Title: Mus musculus Chst2 (Carbohydrate sulfotransferase 2)

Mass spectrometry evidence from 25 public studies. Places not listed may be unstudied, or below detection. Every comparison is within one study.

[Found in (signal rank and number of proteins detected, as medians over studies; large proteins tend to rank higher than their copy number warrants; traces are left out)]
cortex — rank 1200 of 6700 (1 study)
pancreas — rank 2000 of 7400 (2 studies, 2000 to 2100)
primary neurons — rank 2400 of 9200 (1 study)
astrocytes — rank 2300 of 6800 (2 studies, 1300 to 3300)
Purkinje cells — rank 1600 of 2600 (1 study)
dorsal root ganglion — rank 3000 of 7600 (2 studies, 2500 to 3500)
forebrain excitatory neurons — rank 2700 of 4700 (1 study)
NIH-3T3 cells — rank 3000 of 5700 (1 study)
hippocampal neurons — rank 3400 of 7300 (2 studies, 2400 to 4400)
cortical astrocytes — rank 3400 of 6500 (1 study)
forebrain — rank 3700 of 7600 (1 study)
ovary — rank 3800 of 7900 (1 study)
sciatic nerve — rank 3800 of 7100 (2 studies, 3200 to 4400)
pancreatic epithelial cells — rank 3700 of 5400 (1 study)
lung — rank 5400 of 9100 (3 studies, 3000 to 6400)
spinal cord stem cell cultures — rank 5000 of 7700 (1 study)

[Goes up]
CD3/CD28 activation for 48 h vs non-stimulated, empty vector [primary CD4+ T cells from mice transduced with an empty vector]: 1.9× (n=4)
spared nerve injury vs sham, 10 days after surgery [L3-5 dorsal root ganglia of 12-week-old female mice]: 1.6× (n=6)
APP NL-G-F knock-in vs wild type, 12 months old [CD11b-positive microglia isolated from cerebrum of mice]: quantified only in APP-KI 12 mo (n=3)

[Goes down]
14-week-old vs 4-week-old females [sciatic nerve of C57BL/6J mice]: 2.5× (n=3)
spared nerve injury vs sham surgery, 14 days after [sciatic nerve of 4-week-old female mice]: 1.6× (n=5)
spared nerve injury vs sham surgery, 14 days after [sciatic nerve of 4-week-old male mice]: 2.1× (n=6)